Title: Proteasome assembly chaperone 2 (Dmel\CG12321) in Drosophila melanogaster [Q9VEC2]

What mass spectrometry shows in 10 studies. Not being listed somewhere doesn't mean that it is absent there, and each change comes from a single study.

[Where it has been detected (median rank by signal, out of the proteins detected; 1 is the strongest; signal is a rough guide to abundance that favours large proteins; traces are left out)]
* embryo [#610 of 1600 (1 study)]
* S2R+ cells [#1000 of 4200 (1 study)]
* testis [#1300 of 5700 (1 study)]
* whole body [#1200 of 4300 (2 studies, 970 to 1400)]
* larva [#1600 of 5100 (2 studies, 1300 to 1900)]
* prepupa [#1800 of 6900 (1 study)]
* S2 cells (Drosophila melanogaster with Cricket paralysis virus) [#830 of 1400 (1 study)]
* S2 cells [#840 of 1400 (1 study)]
* midgut [#1100 of 2400 (1 study)]

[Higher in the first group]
* indirect flight muscles of adult Drosophila melanogaster; salm knockdown vs wild type: 2.1-fold (n=2)